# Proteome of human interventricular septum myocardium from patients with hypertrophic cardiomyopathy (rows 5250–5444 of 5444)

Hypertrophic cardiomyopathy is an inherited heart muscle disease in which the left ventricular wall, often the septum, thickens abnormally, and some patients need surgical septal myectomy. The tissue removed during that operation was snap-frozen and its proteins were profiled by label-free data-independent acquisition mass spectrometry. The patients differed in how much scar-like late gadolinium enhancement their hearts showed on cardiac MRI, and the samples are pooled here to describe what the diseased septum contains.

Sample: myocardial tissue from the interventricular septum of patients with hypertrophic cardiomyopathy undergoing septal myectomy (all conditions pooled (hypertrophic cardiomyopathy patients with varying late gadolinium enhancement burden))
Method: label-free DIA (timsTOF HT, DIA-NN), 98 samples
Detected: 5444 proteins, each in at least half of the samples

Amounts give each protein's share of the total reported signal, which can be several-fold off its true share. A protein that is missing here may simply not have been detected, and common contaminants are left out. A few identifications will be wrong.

5250. SELENOI Ethanolaminephosphotransferase 1; 2.5 ppm, found in 51 of 98
5251. DHPS Deoxyhypusine synthase; 2.5 ppm, found in 60 of 98
5252. QRICH1 Transcriptional regulator QRICH1; 2.5 ppm, found in 73 of 98
5253. RNF214 RING finger protein 214; 2.5 ppm, found in 82 of 98
5254. PALD1 Paladin; 2.5 ppm, found in 74 of 98
5255. MON2 Protein MON2 homolog; 2.5 ppm, found in 77 of 98
5256. FTSJ3 pre-rRNA 2'-O-ribose RNA methyltransferase FTSJ3; 2.4 ppm, found in 80 of 98
5257. GLRX2 Glutaredoxin-2, mitochondrial; 2.4 ppm, found in 82 of 98
5258. RCOR3 REST corepressor 3; 2.4 ppm, found in 50 of 98
5259. NUP37 Nucleoporin Nup37; 2.4 ppm, found in 79 of 98
5260. LIG3 DNA ligase 3; 2.4 ppm, found in 81 of 98
5261. WDR47 WD repeat-containing protein 47; 2.3 ppm, found in 80 of 98
5262. CPS1 Carbamoyl-phosphate synthase [ammonia], mitochondrial; 2.3 ppm, found in 52 of 98
5263. GDPGP1 GDP-D-glucose phosphorylase 1; 2.3 ppm, found in 84 of 98
5264. IRF2BPL Probable E3 ubiquitin-protein ligase IRF2BPL; 2.3 ppm, found in 82 of 98
5265. SRPK3 SRSF protein kinase 3; 2.3 ppm, found in 87 of 98
5266. DUSP22 Dual specificity protein phosphatase 22; 2.3 ppm, found in 75 of 98
5267. NAT10 RNA cytidine acetyltransferase; 2.3 ppm, found in 64 of 98
5268. SLC1A4 Neutral amino acid transporter A; 2.3 ppm, found in 85 of 98
5269. SARAF Store-operated calcium entry-associated regulatory factor; 2.3 ppm, found in 86 of 98
5270. C4BPB C4b-binding protein beta chain; 2.3 ppm, found in 49 of 98
5271. GABPA GA-binding protein alpha chain; 2.3 ppm, found in 83 of 98
5272. GON7 EKC/KEOPS complex subunit GON7; 2.3 ppm, found in 58 of 98
5273. TIMP2 Metalloproteinase inhibitor 2; 2.3 ppm, found in 71 of 98
5274. TH Tyrosine 3-monooxygenase; 2.3 ppm, found in 59 of 98
5275. FGFR1 Fibroblast growth factor receptor 1; 2.3 ppm, found in 70 of 98
5276. POLDIP3 Polymerase delta-interacting protein 3; 2.2 ppm, found in 65 of 98
5277. LHFPL6 LHFPL tetraspan subfamily member 6 protein; 2.2 ppm, found in 82 of 98
5278. MAST4 Microtubule-associated serine/threonine-protein kinase 4; 2.2 ppm, found in 85 of 98
5279. AKAP7 A-kinase anchor protein 7 isoform gamma; 2.2 ppm, found in 75 of 98
5280. ARHGEF15 Rho guanine nucleotide exchange factor 15; 2.2 ppm, found in 76 of 98
5281. ARHGAP18 Rho GTPase-activating protein 18; 2.2 ppm, found in 64 of 98
5282. EFR3B Protein EFR3 homolog B; 2.2 ppm, found in 59 of 98
5283. DCBLD2 Discoidin, CUB and LCCL domain-containing protein 2; 2.2 ppm, found in 77 of 98
5284. GATAD2A Transcriptional repressor p66-alpha; 2.2 ppm, found in 75 of 98
5285. RNASE4 Ribonuclease 4; 2.2 ppm, found in 52 of 98
5286. ATXN3 Ataxin-3; 2.2 ppm, found in 68 of 98
5287. A0A7S5EUJ7 IGH c990_heavy_IGHV3-43_IGHD2-21_IGHJ4; 2.2 ppm, found in 52 of 98
5288. POLR1D DNA-directed RNA polymerases I and III subunit RPAC2; 2.2 ppm, found in 62 of 98
5289. RBM26 RNA-binding protein 26; 2.2 ppm, found in 62 of 98
5290. NUB1 NEDD8 ultimate buster 1; 2.2 ppm, found in 86 of 98
5291. UBE2J1 Ubiquitin-conjugating enzyme E2 J1; 2.2 ppm, found in 63 of 98
5292. KLHL24 Kelch-like protein 24; 2.2 ppm, found in 83 of 98
5293. WNT9A Protein Wnt-9a; 2.1 ppm, found in 66 of 98
5294. TBC1D8 TBC1 domain family member 8; 2.1 ppm, found in 84 of 98
5295. TFEB Transcription factor EB; 2.1 ppm, found in 70 of 98
5296. LMBRD2 G-protein coupled receptor-associated protein LMBRD2; 2.1 ppm, found in 64 of 98
5297. BYSL Bystin; 2.1 ppm, found in 76 of 98
5298. PEAR1 Platelet endothelial aggregation receptor 1; 2.1 ppm, found in 81 of 98
5299. EGFR Epidermal growth factor receptor; 2.1 ppm, found in 80 of 98
5300. POLRMT DNA-directed RNA polymerase, mitochondrial; 2.1 ppm, found in 82 of 98
5301. FSTL3 Follistatin-related protein 3; 2.1 ppm, found in 85 of 98
5302. PTPRS Receptor-type tyrosine-protein phosphatase S; 2.1 ppm, found in 70 of 98
5303. EXOSC9 Exosome complex component RRP45; 2.1 ppm, found in 49 of 98
5304. TDRKH Tudor and KH domain-containing protein; 2.1 ppm, found in 49 of 98
5305. RAB32 Ras-related protein Rab-32; 2.1 ppm, found in 72 of 98
5306. CCM2 Cerebral cavernous malformations 2 protein; 2.1 ppm, found in 57 of 98
5307. UBE3B Ubiquitin-protein ligase E3B; 2.1 ppm, found in 76 of 98
5308. FAS Tumor necrosis factor receptor superfamily member 6; 2.1 ppm, found in 77 of 98
5309. MMP23B Matrix metalloproteinase-23; 2.1 ppm, found in 62 of 98
5310. TAF6 Transcription initiation factor TFIID subunit 6; 2.1 ppm, found in 81 of 98
5311. ABHD4 (Lyso)-N-acylphosphatidylethanolamine lipase; 2.1 ppm, found in 74 of 98
5312. GMDS GDP-mannose 4,6 dehydratase; 2 ppm, found in 75 of 98
5313. PEX3 Peroxisomal biogenesis factor 3; 2 ppm, found in 53 of 98
5314. ICOSLG ICOS ligand; 2 ppm, found in 78 of 98
5315. EML3 Echinoderm microtubule-associated protein-like 3; 2 ppm, found in 85 of 98
5316. RNF213 E3 ubiquitin-protein ligase RNF213; 2 ppm, found in 70 of 98
5317. WDR11 WD repeat-containing protein 11; 2 ppm, found in 66 of 98
5318. PDS5A Sister chromatid cohesion protein PDS5 homolog A; 2 ppm, found in 76 of 98
5319. A0A5C2GYE9 IG c1409_light_IGKV3-20_IGKJ2; 2 ppm, found in 63 of 98
5320. UBA7 Ubiquitin-like modifier-activating enzyme 7; 1.9 ppm, found in 72 of 98
5321. CDH19 Cadherin-19; 1.9 ppm, found in 65 of 98
5322. CDC16 Cell division cycle protein 16 homolog; 1.9 ppm, found in 67 of 98
5323. SNX21 Sorting nexin-21; 1.9 ppm, found in 66 of 98
5324. TSR1 Pre-rRNA-processing protein TSR1 homolog; 1.9 ppm, found in 69 of 98
5325. A0A5C2FYH1 IGL c307_light_IGKV3-20_IGKJ5; 1.9 ppm, found in 55 of 98
5326. GATA4 Transcription factor GATA-4; 1.9 ppm, found in 88 of 98
5327. CD302 CD302 antigen; 1.9 ppm, found in 68 of 98
5328. RNF41 E3 ubiquitin-protein ligase NRDP1; 1.9 ppm, found in 73 of 98
5329. BRD3 Bromodomain-containing protein 3; 1.9 ppm, found in 59 of 98
5330. UMAD1 UBAP1-MVB12-associated (UMA)-domain containing protein 1; 1.9 ppm, found in 81 of 98
5331. LCN2 Neutrophil gelatinase-associated lipocalin; 1.9 ppm, found in 55 of 98
5332. Q96JV8 cDNA FLJ14943 fis, clone PLACE1011371, weakly similar to INTER-ALPHA-TRYPSIN INHIBITOR HEAVY CHAIN H2; 1.9 ppm, found in 72 of 98
5333. PF4 Platelet factor 4; 1.9 ppm, found in 59 of 98
5334. RPS6KA4 Ribosomal protein S6 kinase alpha-4; 1.9 ppm, found in 61 of 98
5335. INPP1 Inositol polyphosphate 1-phosphatase; 1.9 ppm, found in 58 of 98
5336. GLA Alpha-galactosidase A; 1.8 ppm, found in 70 of 98
5337. H2AX Histone H2AX; 1.8 ppm, found in 83 of 98
5338. C1QTNF9B Complement C1q and tumor necrosis factor-related protein 9B; 1.8 ppm, found in 57 of 98
5339. PAF1 RNA polymerase II-associated factor 1 homolog; 1.8 ppm, found in 63 of 98
5340. ACBD6 Acyl-CoA-binding domain-containing protein 6; 1.8 ppm, found in 68 of 98
5341. A0A384MR25 Epididymis secretory sperm binding protein; 1.8 ppm, found in 60 of 98
5342. FZD7 Frizzled-7; 1.8 ppm, found in 71 of 98
5343. CAPN5 Calpain-5; 1.8 ppm, found in 61 of 98
5344. PROCR Endothelial protein C receptor; 1.8 ppm, found in 52 of 98
5345. SH3BP5L SH3 domain-binding protein 5-like; 1.7 ppm, found in 78 of 98
5346. FBXL20 F-box/LRR-repeat protein 20; 1.7 ppm, found in 54 of 98
5347. BLTP3A Bridge-like lipid transfer protein family member 3A; 1.7 ppm, found in 75 of 98
5348. MAPKAP1 Target of rapamycin complex 2 subunit MAPKAP1; 1.7 ppm, found in 81 of 98
5349. UBE2G2 Ubiquitin-conjugating enzyme E2 G2; 1.7 ppm, found in 53 of 98
5350. CCNDBP1 Cyclin-D1-binding protein 1; 1.7 ppm, found in 50 of 98
5351. DIS3 Exosome complex exonuclease RRP44; 1.7 ppm, found in 63 of 98
5352. GSKIP GSK3B-interacting protein; 1.7 ppm, found in 62 of 98
5353. HEATR5A HEAT repeat-containing protein 5A; 1.7 ppm, found in 55 of 98
5354. NOTCH3 Neurogenic locus notch homolog protein 3; 1.7 ppm, found in 75 of 98
5355. FUT11 GDP-fucose protein O-fucosyltransferase 4; 1.7 ppm, found in 62 of 98
5356. RNF25 E3 ubiquitin-protein ligase RNF25; 1.7 ppm, found in 71 of 98
5357. PUM2 Pumilio homolog 2; 1.7 ppm, found in 59 of 98
5358. FAM20B Glycosaminoglycan xylosylkinase; 1.7 ppm, found in 87 of 98
5359. LPA Apolipoprotein(a); 1.6 ppm, found in 52 of 98
5360. ZC3H4 Zinc finger CCCH domain-containing protein 4; 1.6 ppm, found in 71 of 98
5361. CAMSAP2 Calmodulin-regulated spectrin-associated protein 2; 1.6 ppm, found in 56 of 98
5362. GLMN Glomulin; 1.6 ppm, found in 62 of 98
5363. OLFML2A Olfactomedin-like protein 2A; 1.6 ppm, found in 73 of 98
5364. STX11 Syntaxin-11; 1.6 ppm, found in 58 of 98
5365. ZNF638 Zinc finger protein 638; 1.6 ppm, found in 52 of 98
5366. RRP12 RRP12-like protein; 1.6 ppm, found in 70 of 98
5367. MAN1B1 Endoplasmic reticulum mannosyl-oligosaccharide 1,2-alpha-mannosidase; 1.6 ppm, found in 74 of 98
5368. FIP1L1 Pre-mRNA 3'-end-processing factor FIP1; 1.6 ppm, found in 63 of 98
5369. CHGB Secretogranin-1; 1.6 ppm, found in 61 of 98
5370. SLIT2 Slit homolog 2 protein; 1.5 ppm, found in 54 of 98
5371. EPHA4 Ephrin type-A receptor 4; 1.5 ppm, found in 55 of 98
5372. ENPP1 Ectonucleotide pyrophosphatase/phosphodiesterase family member 1; 1.5 ppm, found in 68 of 98
5373. A0A5C2GIZ5 IG c1308_heavy_IGHV5-51_IGHD3-22_IGHJ4; 1.5 ppm, found in 60 of 98
5374. A0A5C2GJM9 IG c723_light_IGKV3-15_IGKJ3; 1.5 ppm, found in 60 of 98
5375. UBR5 E3 ubiquitin-protein ligase UBR5; 1.5 ppm, found in 61 of 98
5376. SFI1 Protein SFI1 homolog; 1.5 ppm, found in 49 of 98
5377. HECA Headcase protein homolog; 1.5 ppm, found in 56 of 98
5378. FAM110B Protein FAM110B; 1.5 ppm, found in 64 of 98
5379. NR3C1 Glucocorticoid receptor; 1.5 ppm, found in 69 of 98
5380. PTPN6 Tyrosine-protein phosphatase non-receptor type 6; 1.4 ppm, found in 53 of 98
5381. MARCHF7 E3 ubiquitin-protein ligase MARCHF7; 1.4 ppm, found in 57 of 98
5382. KLHL7 Kelch-like protein 7; 1.4 ppm, found in 65 of 98
5383. EXOSC3 Exosome complex component RRP40; 1.4 ppm, found in 86 of 98
5384. TNIK TRAF2 and NCK-interacting protein kinase; 1.4 ppm, found in 52 of 98
5385. SRXN1 Sulfiredoxin-1; 1.4 ppm, found in 62 of 98
5386. PCIF1 mRNA (2'-O-methyladenosine-N(6)-)-methyltransferase; 1.4 ppm, found in 58 of 98
5387. GTF3C1 General transcription factor 3C polypeptide 1; 1.3 ppm, found in 69 of 98
5388. MTRF1 Peptide chain release factor 1, mitochondrial; 1.3 ppm, found in 69 of 98
5389. GPR155 Lysosomal cholesterol signaling protein; 1.3 ppm, found in 56 of 98
5390. CEP290 Centrosomal protein of 290 kDa; 1.3 ppm, found in 59 of 98
5391. ATP6V0A2 V-type proton ATPase 116 kDa subunit a 2; 1.3 ppm, found in 59 of 98
5392. CASZ1 Zinc finger protein castor homolog 1; 1.3 ppm, found in 50 of 98
5393. PES1 Pescadillo homolog; 1.3 ppm, found in 66 of 98
5394. V-lambda-3 Rheumatoid factor G9 light chain; 1.3 ppm, found in 61 of 98
5395. KLHL36 Kelch-like protein 36; 1.3 ppm, found in 56 of 98
5396. NPNT Nephronectin; 1.3 ppm, found in 62 of 98
5397. INHBE Inhibin beta E chain; 1.3 ppm, found in 56 of 98
5398. MICU2 Calcium uptake protein 2, mitochondrial; 1.3 ppm, found in 54 of 98
5399. AP4B1 AP-4 complex subunit beta-1; 1.3 ppm, found in 55 of 98
5400. TTC9C Tetratricopeptide repeat protein 9C; 1.2 ppm, found in 49 of 98
5401. NEFL Neurofilament light polypeptide; 1.2 ppm, found in 61 of 98
5402. CDC42EP4 Cdc42 effector protein 4; 1.2 ppm, found in 55 of 98
5403. ARFRP1 ADP-ribosylation factor-related protein 1; 1.2 ppm, found in 62 of 98
5404. MOXD1 DBH-like monooxygenase protein 1; 1.2 ppm, found in 59 of 98
5405. TRIM2 Tripartite motif-containing protein 2; 1.2 ppm, found in 51 of 98
5406. CUEDC1 CUE domain-containing protein 1; 1.2 ppm, found in 67 of 98
5407. TTC33 Tetratricopeptide repeat protein 33; 1.2 ppm, found in 57 of 98
5408. CDK9 Cyclin-dependent kinase 9; 1.1 ppm, found in 71 of 98
5409. CPE Carboxypeptidase E; 1.1 ppm, found in 53 of 98
5410. ARK2N Protein ARK2N; 1.1 ppm, found in 58 of 98
5411. MVB12B Multivesicular body subunit 12B; 1.1 ppm, found in 60 of 98
5412. SYN2 Synapsin-2; 1.1 ppm, found in 63 of 98
5413. EXTL3 Exostosin-like 3; 1.1 ppm, found in 62 of 98
5414. HEATR1 HEAT repeat-containing protein 1; 1.1 ppm, found in 53 of 98
5415. CCDC85C Coiled-coil domain-containing protein 85C; 1.1 ppm, found in 65 of 98
5416. TRAF3 TNF receptor-associated factor 3; 1.1 ppm, found in 76 of 98
5417. MTA1 Metastasis-associated protein MTA1; 1 ppm, found in 52 of 98
5418. NEFM Neurofilament medium polypeptide; 1 ppm, found in 49 of 98
5419. TRIM56 E3 ubiquitin-protein ligase TRIM56; 1 ppm, found in 72 of 98
5420. NOC2L Nucleolar complex protein 2 homolog; 1 ppm, found in 53 of 98
5421. TMEM214 Transmembrane protein 214; 1 ppm, found in 49 of 98
5422. ARMH3 Armadillo-like helical domain-containing protein 3; 1 ppm, found in 50 of 98
5423. RNF40 E3 ubiquitin-protein ligase BRE1B; 1 ppm, found in 55 of 98
5424. A0A5C2FZ59 IGL c2202_light_IGKV3-15_IGKJ2; 1 ppm, found in 49 of 98
5425. NOP10 H/ACA ribonucleoprotein complex subunit 3; 0.97 ppm, found in 49 of 98
5426. PANK2 Pantothenate kinase 2, mitochondrial; 0.97 ppm, found in 55 of 98
5427. SIGLEC1 Sialoadhesin; 0.94 ppm, found in 52 of 98
5428. PIK3C2A Phosphatidylinositol 4-phosphate 3-kinase C2 domain-containing subunit alpha; 0.92 ppm, found in 52 of 98
5429. DHX38 Pre-mRNA-splicing factor ATP-dependent RNA helicase PRP16; 0.92 ppm, found in 51 of 98
5430. CNTN1 Contactin-1; 0.91 ppm, found in 53 of 98
5431. LARP4B La-related protein 4B; 0.91 ppm, found in 64 of 98
5432. KCNAB2 Voltage-gated potassium channel subunit beta-2; 0.89 ppm, found in 57 of 98
5433. VEGFA Vascular endothelial growth factor A, long form; 0.88 ppm, found in 51 of 98
5434. ASAP3 Arf-GAP with SH3 domain, ANK repeat and PH domain-containing protein 3; 0.87 ppm, found in 60 of 98
5435. PPP2R5B Serine/threonine-protein phosphatase 2A 56 kDa regulatory subunit beta isoform; 0.86 ppm, found in 49 of 98
5436. ADAM23 Disintegrin and metalloproteinase domain-containing protein 23; 0.85 ppm, found in 58 of 98
5437. MINDY2 Ubiquitin carboxyl-terminal hydrolase MINDY-2; 0.84 ppm, found in 60 of 98
5438. ADAP1 Arf-GAP with dual PH domain-containing protein 1; 0.84 ppm, found in 49 of 98
5439. LSP1 Lymphocyte-specific protein 1; 0.81 ppm, found in 51 of 98
5440. DUSP12 Dual specificity protein phosphatase 12; 0.8 ppm, found in 59 of 98
5441. NOA1 Nitric oxide-associated protein 1; 0.73 ppm, found in 60 of 98
5442. PJA2 E3 ubiquitin-protein ligase Praja-2; 0.64 ppm, found in 64 of 98
5443. WDR81 WD repeat-containing protein 81; 0.59 ppm, found in 53 of 98
5444. EXD2 Exonuclease 3'-5' domain-containing protein 2; 0.56 ppm, found in 53 of 98